Title: Sphingolipid composition of human liver with normal histology

Liver tissue from surgical patients whose biopsies showed normal histology was analysed by targeted mass spectrometry. The panel covers sphingomyelins, ceramides, dihydroceramides, 1-deoxyceramides, hexosylceramides, sphingoid bases and their phosphates. 1-Deoxy species form when serine palmitoyltransferase uses alanine in place of serine.

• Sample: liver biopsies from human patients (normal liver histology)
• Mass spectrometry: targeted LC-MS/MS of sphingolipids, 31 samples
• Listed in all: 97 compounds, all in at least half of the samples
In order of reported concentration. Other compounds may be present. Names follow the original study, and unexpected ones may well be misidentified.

1. SM 18:1;O2/16:0
2. SM 18:1;O2/24:1
3. SM 18:1;O2/24:0
4. SM 18:1;O2/22:0
5. SM 18:1;O2/18:0
6. SM 18:1;O2/20:0
7. Cer 18:1;O2/24:0
8. SM 18:0;O2/16:0
9. Cer 18:1;O2/24:1
10. Sphingosine
11. Cer with a 16:0 acyl chain
12. SM 18:1;O2/14:0
13. SM 18:1;O2/18:1
14. Cer 18:1;O2/22:0
15. SM 18:0;O2/22:0
16. SM 18:0;O2/18:0
17. SM 18:0;O2/24:0
18. Cer with a 18:0 acyl chain
19. HexCer 18:1;O2/24:0
20. SM 18:0;O2/20:0
21. GlcCer 18:1;O2/24:0
22. HexCer 18:1;O2/22:0
23. GlcCer 18:1;O2/22:0
24. HexCer 18:1;O2/24:1
25. GlcCer 18:1;O2/24:1
26. HexCer 18:1;O2/16:0
27. GlcCer 18:1;O2/16:0
28. Cer with a 20:0 acyl chain
29. SM 18:1;O2/26:1
30. SM 18:0;O2/14:0
31. Sphinganine
32. SM 18:1;O2/26:0
33. SM 18:0;O2/26:0
34. Cer with a 18:1 acyl chain
35. Sphingosine 1-phosphate
36. Cer 18:1;O/22:0
37. Cer 18:0;O2/24:1
38. HexCer 18:1;O2/20:0
39. Cer 18:1;O2/26:0
40. Cer 18:1;O/24:0
41. Cer 18:1;O2/14:0
42. GlcCer 18:1;O2/20:0
43. HexCer 18:1;O2/18:0
44. GlcCer 18:1;O2/18:0
45. Cer 18:1;O/24:1
46. Cer 18:1;O2/26:1
47. Cer 18:0;O2/16:0
48. Cer 18:0;O2/22:0
49. Cer 18:1;O/18:0
50. Cer 18:0;O/22:0
51. Cer 18:1;O/20:0
52. Cer 18:0;O2/24:0
53. Cer 18:0;O2/18:0
54. Cer 18:0;O/24:0
55. Cer 18:0;O/24:1
56. Sphinganine 1-phosphate
57. Cer 18:0;O/18:0
58. GalCer 18:1;O2/24:0 | detected in 30 of 31
59. GalCer 18:1;O2/24:1 | detected in 30 of 31
60. Cer 18:0;O/20:0
61. Cer 18:0;O2/18:1
62. Cer 18:0;O2/20:0
63. GalCer 18:1;O2/16:0
64. HexCer 18:0;O2/24:1 | detected in 29 of 31
65. Cer 18:0;O2/26:0
66. Cer 18:0;O/16:0
67. GalCer 18:1;O2/22:0
68. Cer 18:1;O/16:0
69. HexCer 18:0;O2/24:0 | detected in 29 of 31
70. HexCer 18:1;O2/18:1
71. HexCer 18:0;O2/22:0 | detected in 29 of 31
72. HexCer 18:1;O2/14:0
73. HexCer 18:1;O2/26:1
74. HexCer 18:0;O2/26:0
75. GlcCer 18:1;O2/18:1
76. Cer 18:0;O2/26:1
77. HexCer 18:1;O2/26:0 | detected in 28 of 31
78. GalCer 18:1;O2/18:0
79. GlcCer 18:1;O2/14:0
80. GalCer 18:1;O2/20:0
81. GlcCer 18:1;O2/26:1
82. HexCer 18:0;O2/16:0 | detected in 30 of 31
83. HexCer 18:0;O2/26:1
84. Cer 18:0;O2/14:0
85. GlcCer 18:1;O2/26:0 | detected in 28 of 31
86. HexCer 18:0;O2/20:0
87. HexCer 18:0;O2/18:0
88. GalCer 18:1;O2/14:0
89. GalCer 18:1;O2/26:0 | detected in 28 of 31
90. GalCer 18:1;O2/18:1
91. GalCer 18:1;O2/26:1 | detected in 30 of 31
92. HexCer 18:0;O2/18:1 | detected in 30 of 31
93. HexCer 18:0;O2/14:0
94. Cer 18:1;O/26:0
95. Cer 18:0;O/26:1 | detected in 30 of 31
96. Cer 18:0;O/26:0
97. Cer 18:1;O/26:1

Sphingomyelins lead the list, mainly those with a 16:0 chain or with very-long 22–24 carbon chains. Among ceramides, the C24:0 and C24:1 forms are the most abundant. Dihydroceramides and 1-deoxy species rank much lower.